# Arabidopsis thaliana VHA-B2 V-type proton ATPase subunit B2

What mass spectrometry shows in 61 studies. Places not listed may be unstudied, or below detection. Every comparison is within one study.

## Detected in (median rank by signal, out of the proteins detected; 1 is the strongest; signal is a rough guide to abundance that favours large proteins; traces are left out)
- seedling (Arabidopsis thaliana with Actinacidiphila cocklensis): rank 190 of 2400 (1 study)
- seedling (Arabidopsis thaliana with Actinacidiphila bryophytorum): rank 230 of 2400 (1 study)
- shoot: rank 900 of 3700 (5 studies, 250 to 1800)
- seedling: rank 960 of 3900 (20 studies, middle half 200 to 1300)
- rosette: rank 1100 of 4600 (2 studies, 860 to 1200)
- leaf epidermis (Arabidopsis thaliana with Fusarium graminearum): rank 1000 of 3600 (1 study)
- root: rank 1200 of 4800 (7 studies, 170 to 4200)
- seed: rank 1600 of 7800 (1 study)
- leaf epidermis: rank 1300 of 3700 (1 study)
- cultured cells: rank 1300 of 3500 (3 studies, 1200 to 1300)
- leaf: rank 1300 of 2800 (11 studies, middle half 1100 to 1400)
- whole plant: rank 1800 of 4600 (5 studies, 91 to 3100)
- dry seed: rank 1900 of 2800 (1 study)
- cell suspension culture: rank 2500 of 4800 (1 study)
- mature pollen: rank 2200 of 3700 (1 study)

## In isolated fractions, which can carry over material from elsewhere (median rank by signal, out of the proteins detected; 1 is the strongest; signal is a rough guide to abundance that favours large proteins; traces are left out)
- root, plasma membrane: rank 7 of 4800 (1 study)
- leaf, membranes: rank 260 of 2600 (1 study)
- seed, monosomes: rank 560 of 6300 (1 study)
- leaf, cell wall: rank 360 of 2300 (1 study)
- seed, polysomes: rank 620 of 5300 (1 study)
- cultured cells, clathrin-coated vesicles: rank 810 of 3400 (1 study)
- hypocotyl, cytosol: rank 790 of 2900 (1 study)
- inflorescence, nuclei-enriched extract: rank 850 of 3200 (1 study)
- chloroplasts: rank 1000 of 3700 (1 study)

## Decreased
- carbon starvation vs control with carbon, in atg7 knockout, in Arabidopsis thaliana plants: 1.5x (n=4)

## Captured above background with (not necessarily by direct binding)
- AtMC3-GFP pull-down vs wild-type (no GFP) pull-down, both after water withdrawal for 5 days, in anti-GFP pull-downs from 3-week-old Arabidopsis thaliana plants: 14x (n=4)